## DRC3 (Dynein regulatory complex subunit 3) in Homo sapiens

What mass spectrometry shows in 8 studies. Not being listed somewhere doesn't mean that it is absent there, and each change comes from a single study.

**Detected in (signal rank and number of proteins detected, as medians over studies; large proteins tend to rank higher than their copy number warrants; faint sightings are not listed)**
• sperm	rank 1700 of 4500 (6 studies, 1000 to 2300)
• nasal epithelium ALI culture	rank 1900 of 4300 (1 study)
• nasal epithelium ALI culture (Homo sapiens with Severe acute respiratory syndrome coronavirus 2)	rank 2200 of 4300 (1 study)

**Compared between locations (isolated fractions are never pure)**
• FOXJ1-positive vs FOXJ1-negative epithelium [laser-microdissected epithelial cells from human fallopian tube lesions and high-grade serous carcinoma]: 2x higher (n=25)